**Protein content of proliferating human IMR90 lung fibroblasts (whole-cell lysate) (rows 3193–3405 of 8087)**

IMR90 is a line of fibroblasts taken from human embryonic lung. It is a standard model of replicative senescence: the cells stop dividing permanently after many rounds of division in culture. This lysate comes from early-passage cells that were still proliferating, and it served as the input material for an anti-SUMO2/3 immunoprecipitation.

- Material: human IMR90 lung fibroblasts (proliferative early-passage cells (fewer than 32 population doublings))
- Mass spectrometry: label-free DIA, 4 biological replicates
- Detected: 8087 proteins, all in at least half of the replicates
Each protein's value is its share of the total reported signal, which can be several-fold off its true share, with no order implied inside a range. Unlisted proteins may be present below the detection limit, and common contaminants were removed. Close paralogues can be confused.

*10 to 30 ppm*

| gene | accession |
| --- | --- |
| ABHD10 | Q9NUJ1 |
| ACOT8 | O14734 |
| AGPAT1 | Q99943 |
| ALDH4A1 | P30038 |
| ALG2 | Q9H553 |
| ALKBH1 | Q13686 |
| ANKRD17 | O75179 |
| ANKRD28 | O15084 |
| ANKRD52 | Q8NB46 |
| ARHGEF12 | Q9NZN5 |
| ARMC6 | Q6NXE6 |
| ARMCX1 | Q9P291 |
| ARSB | P15848 |
| ASAH1 | Q13510 |
| ASMTL | O95671 |
| ATL1 | Q8WXF7 |
| ATP11C | Q8NB49 |
| ATP5PF | P18859 |
| ATP6AP2 | O75787 |
| BCR | P11274 |
| BECN1 | Q14457 |
| BUD31 | P41223 |
| CBFB | Q13951 |
| CBS | P35520 |
| CCDC186 | Q7Z3E2 |
| CCDC22 | O60826 |
| CDC123 | O75794 |
| CDH2 | P19022 |
| CDK5 | Q00535 |
| CEP97 | Q8IW35 |
| CEPT1 | Q9Y6K0 |
| CERS5 | Q8N5B7 |
| CHTOP | Q9Y3Y2 |
| CLN3 | Q13286 |
| CNOT3 | O75175 |
| COG1 | Q8WTW3 |
| COG8 | Q96MW5 |
| COL4A1 | P02462 |
| COMMD7 | Q86VX2 |
| COX11 | Q9Y6N1 |
| CRYZL1 | O95825 |
| DARS2 | Q6PI48 |
| DGKA | P23743 |
| DHX33 | Q9H6R0 |
| DNAJC17 | Q9NVM6 |
| DR1 | Q01658 |
| DTD1 | Q8TEA8 |
| E9PSI1 | E9PSI1 |
| EIF2AK4 | Q9P2K8 |
| EIPR1 | Q53HC9 |
| EMC2 | Q15006 |
| EMG1 | Q92979 |
| ESYT2 | A0FGR8 |
| EXOC8 | Q8IYI6 |
| EXOSC1 | Q9Y3B2 |
| EXOSC5 | Q9NQT4 |
| FLCN | Q8NFG4 |
| FNTA | P49354 |
| FOCAD | Q5VW36 |
| GABPA | Q06546 |
| GALNT6 | Q8NCL4 |
| GCDH | Q92947 |
| GFPT2 | O94808 |
| GGCT | O75223 |
| GLB1 | P16278 |
| GLE1 | Q53GS7 |
| GMDS | O60547 |
| GNL2 | Q13823 |
| GOLPH3L | Q9H4A5 |
| GSK3B | P49841 |
| HPCAL1 | P37235 |
| HSPA2 | P54652 |
| IDUA | P35475 |
| IPO11 | Q9UI26 |
| IRAK1 | P51617 |
| IRF3 | Q14653 |
| ITPR3 | Q14573 |
| JAGN1 | Q8N5M9 |
| KLC2 | Q9H0B6 |
| KTI12 | Q96EK9 |
| L3HYPDH | Q96EM0 |
| LIG1 | P18858 |
| LSM14B | Q9BX40 |
| LYPLAL1 | Q5VWZ2 |
| MAN2B1 | O00754 |
| MAP2K4 | P45985 |
| MAPKAPK3 | Q16644 |
| MCFD2 | Q8NI22 |
| MDN1 | Q9NU22 |
| MEST | Q5EB52 |
| MET | P08581 |
| MEX3D | Q86XN8 |
| MGAT1 | P26572 |
| MID1 | O15344 |
| MIX23 | Q4VC31 |
| MLYCD | O95822 |
| MPDZ | O75970 |
| MPG | P29372 |
| MPI | P34949 |
| MRPL16 | Q9NX20 |
| MRPL2 | Q5T653 |
| MRPL41 | Q8IXM3 |
| MRPL43 | Q8N983 |
| MRPL46 | Q9H2W6 |
| MRPS16 | Q9Y3D3 |
| MRRF | Q96E11 |
| MTA1 | Q13330 |
| MYEF2 | Q9P2K5 |
| MZT2B | Q6NZ67 |
| N4BP1 | O75113 |
| NBAS | A2RRP1 |
| NCDN | Q9UBB6 |
| NCK1 | P16333 |
| NCOR1 | O75376 |
| NDUFA9 | Q16795 |
| NDUFB5 | O43674 |
| NDUFS8 | O00217 |
| NF2 | P35240 |
| NID2 | Q14112 |
| NOL9 | Q5SY16 |
| NR3C1 | P04150 |
| NUP88 | Q99567 |
| OGFOD1 | Q8N543 |
| OPA1 | O60313 |
| OSBPL1A | Q9BXW6 |
| PAWR | Q96IZ0 |
| PDXP | Q96GD0 |
| PERP | Q96FX8 |
| PI4KA | P42356 |
| PIK3C3 | Q8NEB9 |
| PIP4K2C | Q8TBX8 |
| PKN1 | Q16512 |
| PML | P29590 |
| PNO1 | Q9NRX1 |
| POLR1D | P0DPB6 |
| POLR3C | Q9BUI4 |
| POTEKP | Q9BYX7 |
| PPM1B | O75688 |
| PPP1R10 | Q96QC0 |
| PPP1R8 | Q12972 |
| PPP6R2 | O75170 |
| PRPF31 | Q8WWY3 |
| PUDP | Q08623 |
| PUS1 | Q9Y606 |
| RANBP9 | Q96S59 |
| RB1 | P06400 |
| RBPJ | Q06330 |
| REPS1 | Q96D71 |
| RFC3 | P40938 |
| RGS10 | O43665 |
| RHOT1 | Q8IXI2 |
| RILPL1 | Q5EBL4 |
| RMDN1 | Q96DB5 |
| RPA3 | P35244 |
| SAP30BP | Q9UHR5 |
| SBF1 | O95248 |
| SDF2 | Q99470 |
| SEMA7A | O75326 |
| SGPL1 | O95470 |
| SHTN1 | A0MZ66 |
| SIN3A | Q96ST3 |
| SLC30A1 | Q9Y6M5 |
| SMPD1 | P17405 |
| SNX27 | Q96L92 |
| SNX4 | O95219 |
| SPC24 | Q8NBT2 |
| SPOUT1 | Q5T280 |
| SPRYD4 | Q8WW59 |
| SRRM2 | Q9UQ35 |
| STARD13 | Q9Y3M8 |
| STK38 | Q15208 |
| SUZ12 | Q15022 |
| SYVN1 | Q86TM6 |
| TACC1 | O75410 |
| TAOK1 | Q7L7X3 |
| TAP2 | A0A087WYD6 |
| TBC1D10B | Q4KMP7 |
| TBC1D8B | Q0IIM8 |
| TBK1 | Q9UHD2 |
| TEX10 | Q9NXF1 |
| TEX2 | Q8IWB9 |
| TFPT | P0C1Z6 |
| THUMPD3 | Q9BV44 |
| TMEM185B | Q9H7F4 |
| TMEM70 | Q9BUB7 |
| TNFRSF12A | Q9NP84 |
| TOMM7 | Q9P0U1 |
| TP53BP1 | Q12888 |
| TPST1 | O60507 |
| TRPV2 | Q9Y5S1 |
| TSFM | P43897 |
| TTI2 | Q6NXR4 |
| TUSC3 | Q13454 |
| UBE2E2 | Q96LR5 |
| UBE2O | Q9C0C9 |
| UBR2 | Q8IWV8 |
| UBXN6 | Q9BZV1 |
| UQCR10 | Q9UDW1 |
| URB1 | O60287 |
| USP8 | P40818 |
| VAC14 | Q08AM6 |
| VASN | Q6EMK4 |
| VKORC1L1 | A0A3B3ISV4 |
| VPS16 | Q9H269 |
| VPS51 | Q9UID3 |
| VPS53 | Q5VIR6 |
| WASL | O00401 |
| WDFY1 | Q8IWB7 |
| WDR45B | Q5MNZ6 |
| WNK1 | Q9H4A3 |
| YES1 | P07947 |
| ZMAT2 | Q96NC0 |
| ZNF622 | Q969S3 |